**GLYMA_13G199800 (Annexin), Glycine max**

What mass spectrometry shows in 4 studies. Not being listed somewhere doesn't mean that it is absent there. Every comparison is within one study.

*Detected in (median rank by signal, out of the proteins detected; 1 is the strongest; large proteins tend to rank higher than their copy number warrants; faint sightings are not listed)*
- root; #140 of 5500 (1 study)
- radicle; #180 of 3100 (1 study)
- leaf; #640 of 4500 (2 studies, 630 to 650)